== Arpc4 (Actin-related protein 2/3 complex subunit 4) in Rattus norvegicus ==

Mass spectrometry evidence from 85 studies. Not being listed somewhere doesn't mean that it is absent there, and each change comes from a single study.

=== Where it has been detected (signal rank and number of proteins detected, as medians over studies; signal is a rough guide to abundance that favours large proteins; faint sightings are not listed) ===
  NR8383 cells; rank 110 of 6000 (1 study)
  glomerulus; rank 150 of 6200 (1 study)
  cerebellum molecular layer; rank 140 of 5100 (1 study)
  lung; rank 180 of 7600 (2 studies, 91 to 270)
  cerebellar white matter; rank 200 of 4900 (1 study)
  trigeminal ganglion; rank 200 of 4800 (1 study)
  oligodendrocyte precursor cells; rank 260 of 3400 (1 study)
  bone marrow mesenchymal stromal cells; rank 420 of 7300 (1 study)
  nucleus accumbens; rank 430 of 5900 (2 studies, 380 to 470)
  thymus; rank 340 of 3800 (1 study)
  kidney tubules; rank 450 of 5900 (1 study)
  kidney; rank 430 of 5100 (3 studies, 360 to 940)
  Sertoli cells; rank 420 of 4400 (1 study)
  primitive heart tube; rank 530 of 7100 (1 study)
  INS-1E cells; rank 530 of 6300 (2 studies, 460 to 600)
  heart primordium; rank 580 of 7200 (1 study)
  brain; rank 420 of 3600 (4 studies, 220 to 650)
  PC12 cells; rank 440 of 3700 (2 studies, 190 to 690)
  medial amygdala; rank 520 of 4500 (1 study)
  skin; rank 220 of 780 (1 study)
  astrocytes; rank 390 of 2200 (2 studies, 370 to 420)
  hippocampus; rank 600 of 4600 (8 studies, middle half 380 to 690)
  skeletal muscle; rank 550 of 3400 (1 study)
  neocortex; rank 540 of 3300 (1 study)
  testis; rank 640 of 4400 (2 studies, 460 to 820)
  periodontal ligament; rank 240 of 600 (1 study)
  medial prefrontal cortex; rank 660 of 4500 (1 study)
  bronchoalveolar lavage fluid; rank 330 of 1100 (1 study)
  atrial cardiomyocytes; rank 680 of 4400 (1 study)
  C6 cells; rank 300 of 770 (1 study)
  ependymal cells; rank 360 of 1100 (1 study)
  cultured neuronal cells; rank 880 of 6300 (1 study)
  colon; rank 520 of 1800 (1 study)
  urine; rank 530 of 1900 (1 study)
  cortical neurons; rank 720 of 3300 (2 studies, 340 to 1100)
  right ventricle; rank 920 of 5300 (1 study)
  ovary; rank 630 of 2400 (1 study)
  cardiac fibroblasts; rank 750 of 2800 (1 study)
  left atrium; rank 1100 of 5600 (1 study)
  frontal cortex; rank 1100 of 5800 (2 studies, 1000 to 1200)
  biotube graft; rank 590 of 1600 (1 study)
  left ventricle; rank 1100 of 5400 (1 study)
  R28 cells; rank 960 of 4200 (1 study)
  RCS cells; rank 880 of 3400 (1 study)
  liver; rank 920 of 3500 (7 studies, 630 to 1200)
  right atrium; rank 1200 of 5700 (1 study)
  primary hepatocytes; rank 760 of 2200 (1 study)
  spermatocytes; rank 1100 of 4300 (1 study)
  liver microtissues; rank 500 of 880 (1 study)
  heart left ventricle; rank 1000 of 3300 (3 studies, 760 to 1800)
  cardiomyocytes; rank 1100 of 4000 (3 studies, 1000 to 2300)
  heart; rank 1200 of 4400 (5 studies, 450 to 2500)
  cardiomyocyte-neuron co-culture; rank 930 of 2500 (1 study)
  submandibular gland; rank 1300 of 4700 (1 study)
  spermatids; rank 1300 of 4200 (1 study)
  spinal cord; rank 1700 of 6700 (2 studies, 640 to 2700)
  INS-1 cells; rank 1500 of 5000 (1 study)
  blood; rank 820 of 1400 (1 study)
  spinal dorsal horn; rank 920 of 1700 (1 study)
  visual cortex; rank 1200 of 1900 (1 study)
  neurointermediate lobe of pituitary; rank 2800 of 7400 (2 studies, 1900 to 3700)

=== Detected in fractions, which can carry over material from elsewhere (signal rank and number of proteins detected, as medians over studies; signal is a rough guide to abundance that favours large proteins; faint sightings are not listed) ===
  INS-1E cells, cytoplasm; rank 150 of 6800 (1 study)
  brain, synaptic vesicles; rank 160 of 2300 (2 studies, 140 to 180)
  INS-1E cells, nucleus; rank 420 of 9300 (1 study)
  neonatal ventricular myocytes, culture medium; rank 120 of 620 (1 study)
  striatum, membranes; rank 400 of 2400 (1 study)
  outer renal cortex, depleted of abundant proteins; rank 410 of 1500 (1 study)
  juxtamedullary renal cortex, depleted of abundant proteins; rank 430 of 1500 (1 study)
  hippocampus, synaptoneurosomes; rank 700 of 3800 (1 study)
  frontal cortex, synaptosomes; rank 1000 of 6700 (1 study)
  liver, microsomes; rank 1600 of 5400 (1 study)
  INS-1E cells, membranes; rank 2500 of 9300 (1 study)

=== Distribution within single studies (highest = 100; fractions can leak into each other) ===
  lung 100, kidney 93, skeletal muscle 51, testis 32
  fractions of INS-1E cells: cytoplasm 100, nucleus 44, whole 23, membranes 3

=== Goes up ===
  membrane-enriched fraction of rat L6 myoblast cell line differentiated into myotubes | 3 days of differentiation vs undifferentiated myoblasts | 1.6-fold (n=3)
  membrane-enriched fraction of rat L6 myoblast cell line differentiated into myotubes | 7-day myotubes vs undifferentiated myoblasts | 1.6-fold (n=3)

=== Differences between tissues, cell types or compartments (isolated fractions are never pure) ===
  Rattus norvegicus brain | synaptic vesicle fraction vs synaptosome fraction | 1.9-fold higher (n=3)
  Rattus norvegicus | brain vs liver | 2-fold higher (n=3)
  femoral bone tissue of rats | defect callus with scaffold vs contralateral bone, diabetic rats, 21 days | 1.4-fold lower (n=4)
  Rattus norvegicus INS-1E cells | cytoplasm vs total lysate | 2.8-fold higher (n=3)
  Rattus norvegicus INS-1E cells | membrane fraction vs total lysate | 10-fold lower (n=3)
  Rattus norvegicus INS-1E cells | nucleus vs total lysate | 1.8-fold higher (n=3)
  Rattus norvegicus | tubules vs glomeruli, after ex vivo perifusion | 3-fold lower (n=3)
  Rattus norvegicus | leg muscle vs kidney | 1.7-fold lower (n=4)
  Rattus norvegicus | testis vs kidney | 2.8-fold lower (n=4)